== Proteins co-immunoprecipitated with endogenous ADAR1 versus control IgG in human Flp-In T-REx 293 cells ==

ADAR1 is an RNA-editing enzyme that converts adenosine to inosine in double-stranded RNA. This editing helps cells tell their own RNA from viral RNA and keeps the innate immune response in check. It exists as a nuclear p110 isoform and a cytoplasmic, interferon-inducible p150 isoform. Here, endogenous ADAR1 was immunoprecipitated from human embryonic kidney-derived Flp-In T-REx 293 cells, pooling the study's culture conditions, and compared with pull-downs using non-specific IgG.

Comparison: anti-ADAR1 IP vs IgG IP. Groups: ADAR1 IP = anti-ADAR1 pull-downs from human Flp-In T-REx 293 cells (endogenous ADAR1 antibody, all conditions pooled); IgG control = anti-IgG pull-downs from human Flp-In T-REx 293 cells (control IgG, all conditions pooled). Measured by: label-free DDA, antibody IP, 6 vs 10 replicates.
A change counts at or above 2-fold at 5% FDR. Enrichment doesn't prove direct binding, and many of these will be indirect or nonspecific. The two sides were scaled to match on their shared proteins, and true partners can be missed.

Of 427 proteins tested, 158 were enriched.

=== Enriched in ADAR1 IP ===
ADAR: 360×; FAM120A: 48×; ATXN2L: 48×; NUFIP2: 47×; SRRM2: 41×; RPL28: 26×; RPL10: 23×; RPL13: 21×; NONO: 21×; HNRNPM: 20×; RPS6: 18×; RPL18A: 17×; G3BP1: 17×; RPL21: 17×; RPS3A: 16×; PABPC1: 15×; RPL6: 15×; RPL7: 14×; RPS2: 14×; IGF2BP3: 13×; G3BP2: 13×; CAPRIN1: 12×; RPL7A: 11×; HNRNPK: 11×; RPS9: 10×; RPL13A: 10×; RPL4: 10×; RPL12: 9.9×; IGF2BP1: 9.7×.
YBX1: 9.6×; EDC4: 9.2×; DDX3X: 9×; FXR2: 8.8×; RPL11: 8.2×; RPS8: 7.8×; RPS4X: 7.6×; RPS11: 7.3×; HNRNPU: 7.1×; RPL19: 7×; CEP170: 6.9×; SPATS2L: 6.9×; FXR1: 6.7×; RPL14: 6.2×; RPL32: 5.9×; RPL3: 5.8×; RPS24: 5.5×; RPL29: 5.5×; SRSF6: 5.4×; MATR3: 5.4×; RPL24: 5.1×; OASL: 4.9×; RPL34: 4.7×; FMR1: 4.5×; DDX1: 4.5×; LSM12: 4.5×; RPL18: 4.4×; RPS14: 4.3×; SFPQ: 4.3×.
RPL17: 4×; RPS12: 4×; DDX5: 3.9×; RPL27A: 3.9×; RPS16: 3.7×; RRBP1: 3.7×; RBM14: 3.6×; MAP4: 3.6×; RPL36A: 3.6×; MX1: 3.6×; RPLP0/RPLP0P6: 3.5×; DHX30: 3.5×; RPS15: 3.4×; RPS13: 3.4×; RPL8: 3.2×; TMPO: 3.2×; SRSF1: 3.1×; KHDRBS1: 2.9×; RPL23: 2.9×; RPL31: 2.9×; SRSF3: 2.8×; RPL15: 2.7×; ZC3HAV1: 2.7×; HNRNPH1: 2.6×; RPL30: 2.5×; RPS25: 2.5×; RPS23: 2.4×; NCL: 2.4×; RPS19: 2.2×.
RPS20: 2.1×.

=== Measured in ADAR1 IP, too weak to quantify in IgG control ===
PRRC2C: 6/6 replicates; STAU2: 6/6 replicates; UPF1: 6/6 replicates; RPL37: 6/6 replicates; ATXN2: 6/6 replicates; PRKRA: 6/6 replicates; TRIM28: 6/6 replicates; PRRC2A: 6/6 replicates; CDC42BPB: 6/6 replicates; GOLGA3: 6/6 replicates; YBX3: 6/6 replicates; SPATS2: 6/6 replicates; LARP4: 6/6 replicates; SMN1: 6/6 replicates; EHD2: 6/6 replicates; Mitochondrial dicarboxylate carrier (B4DLN1): 6/6 replicates; MAP7D1: 6/6 replicates; CASC3: 6/6 replicates; NAP1L1: 6/6 replicates; RPS21: 6/6 replicates; RPL36AL: 6/6 replicates; GTF3C1: 6/6 replicates; CKAP4: 6/6 replicates; PGAM5: 6/6 replicates.
TMSB4X: 5/6 replicates; TDRD3: 6/6 replicates; YWHAQ: 6/6 replicates; DDX6: 6/6 replicates; ZC3H7A: 6/6 replicates; CSDE1: 6/6 replicates; C17orf75: 6/6 replicates; SART3: 6/6 replicates; U2AF2: 6/6 replicates; C8orf33: 6/6 replicates; TRMT1L: 6/6 replicates; LARP4B: 6/6 replicates; ZC3H4: 6/6 replicates; PUM1: 5/6 replicates; PKP4: 6/6 replicates; ITPR3: 5/6 replicates; TNRC6A: 6/6 replicates; EXOSC3: 6/6 replicates; RBM27: 6/6 replicates; TARBP2: 6/6 replicates; CAVIN1: 6/6 replicates; GPT2: 6/6 replicates; KIF2A: 6/6 replicates; PSPC1: 5/6 replicates.
NSUN2: 6/6 replicates; CHLSN: 6/6 replicates; SPTY2D1: 6/6 replicates; SSB: 6/6 replicates; SRPK1: 6/6 replicates; TRIM56: 6/6 replicates; NOB1: 6/6 replicates; HEXIM1: 6/6 replicates; SUPV3L1: 6/6 replicates; SMG6: 6/6 replicates; FAM91A1: 6/6 replicates; DCP1A: 5/6 replicates; KIF1C: 6/6 replicates; TNFAIP2: 6/6 replicates; GTF3C5: 6/6 replicates; BTF3: 5/6 replicates; KIFC3: 6/6 replicates; MRPS34: 5/6 replicates; MCRIP1: 6/6 replicates; EIF2S2: 6/6 replicates; TRIP4: 6/6 replicates; TRIM25: 6/6 replicates.

ADAR1 itself is by far the most enriched protein. Behind it come stress-granule and RNA-granule components (G3BP1, G3BP2, CAPRIN1, ATXN2L, ATXN2, NUFIP2, FAM120A), the double-stranded RNA-binding proteins STAU2 and PRKRA, paraspeckle proteins (NONO, PSPC1) and many ribosomal proteins. Co-immunoprecipitation does not separate direct binding from association bridged by shared RNA, and many of these proteins likely co-purify through RNA.